Title: Mus musculus Protein Gm10320 (E9PW43)

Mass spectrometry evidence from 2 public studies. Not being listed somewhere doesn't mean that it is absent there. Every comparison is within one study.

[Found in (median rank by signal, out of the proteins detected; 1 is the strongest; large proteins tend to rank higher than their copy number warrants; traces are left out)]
MH22a cells — #840 of 6300 (1 study)

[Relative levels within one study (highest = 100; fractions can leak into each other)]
liver 100, kidney 27, brain 16

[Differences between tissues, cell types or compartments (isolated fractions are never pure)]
Mus musculus | liver vs brain | 6.2x higher (n=2)